DEAD (Asp-Glu-Ala-Asp) box polypeptide 23 (DDX23) in Equus caballus

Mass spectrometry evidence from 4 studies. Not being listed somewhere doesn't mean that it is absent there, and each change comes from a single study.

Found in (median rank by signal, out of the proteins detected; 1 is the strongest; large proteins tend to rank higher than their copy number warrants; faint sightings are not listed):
• articular cartilage [rank 1100 of 3000 (1 study)]
• endometrium [rank 1000 of 2000 (1 study)]
• superficial digital flexor tendon [rank 2400 of 4600 (1 study)]
• common digital extensor tendon [rank 2300 of 3800 (1 study)]
• left atrium [rank 2800 of 4500 (1 study)]
• right ventricle [rank 2900 of 4600 (1 study)]
• left ventricle [rank 2900 of 4500 (1 study)]
• right atrium [rank 3000 of 4800 (1 study)]